# LOC100797118 – CSC1-like protein ERD4, Glycine max

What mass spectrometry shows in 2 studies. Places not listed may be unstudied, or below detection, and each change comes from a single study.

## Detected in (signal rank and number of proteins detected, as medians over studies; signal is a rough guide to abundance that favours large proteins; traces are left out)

* root; no. 3300 of 5500 (1 study)
* leaf; no. 4700 of 7200 (1 study)

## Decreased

* flooding (2 days) vs non-flooded, in wild type — roots including hypocotyl of 4-day-old soybean seedlings, cultivar Enrei — 1.7× (n=3)
* flooding (2 days) vs non-flooded, in mutant line — roots including hypocotyl of 4-day-old soybean seedlings, flooding-tolerant mutant line — 2× (n=3)